# Small molecules identified in small-intestine tissue of uninfected control mice

Small-intestine tissue was taken from uninfected control mice in a study of Chagas disease, the infection caused by the parasite Trypanosoma cruzi. The parasite can persist in gut tissue and contribute to digestive disease. Metabolites were named by matching fragment spectra to reference libraries, so the list covers only compounds that ionize well in positive mode and have library matches.

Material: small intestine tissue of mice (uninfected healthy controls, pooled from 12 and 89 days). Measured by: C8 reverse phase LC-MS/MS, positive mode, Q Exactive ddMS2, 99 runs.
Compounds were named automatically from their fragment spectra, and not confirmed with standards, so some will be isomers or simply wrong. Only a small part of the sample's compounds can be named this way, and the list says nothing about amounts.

- Arginine	identified in 99 of 99 runs
- Glycerophosphocholine	identified in 99 of 99 runs
- Tryptophan	identified in 99 of 99 runs
- N6-Succinyladenosine	identified in 96 of 99 runs
- Glutamic acid	identified in 93 of 99 runs
- Pantothenic acid	identified in 80 of 99 runs
- Glu-Tyr	identified in 71 of 99 runs
- Glycyl-phenylalanine	identified in 59 of 99 runs
- CAR 2:0	identified in 58 of 99 runs
- Spermidine	identified in 48 of 99 runs
- Histidine	identified in 44 of 99 runs
- N-Acetylmethionine	identified in 44 of 99 runs
- Cystine	identified in 41 of 99 runs
- Taurine	identified in 40 of 99 runs
- Cholic acid	identified in 38 of 99 runs
- Lumichrome	identified in 33 of 99 runs
- Glycerophosphoethanolamine	identified in 28 of 99 runs
- S-Adenosylmethionine	identified in 25 of 99 runs
- Serylphenylalanine	identified in 25 of 99 runs
- Spermine	identified in 21 of 99 runs
- Riboflavin	identified in 13 of 99 runs
- Thr-Phe	identified in 13 of 99 runs
- Gly-Tyr	identified in 11 of 99 runs
- gamma-Glutamylmethionine	identified in 10 of 99 runs
- Glycocholic acid	identified in 10 of 99 runs
- Thymine	identified in 10 of 99 runs
- Pro-Val	identified in 9 of 99 runs
- Valylphenylalanine	identified in 7 of 99 runs
- Phe-Gln	identified in 6 of 99 runs
- Asparaginyl-phenylalanine	identified in 5 of 99 runs

Alongside amino acids, the tissue list includes the polyamines spermidine and spermine and S-adenosylmethionine, whose decarboxylated form supplies the aminopropyl groups for their synthesis, along with taurine, acetylcarnitine and the phospholipid breakdown products glycerophosphocholine and glycerophosphoethanolamine. Bile acids and dipeptides also appear, which may partly reflect luminal material that stayed with the tissue.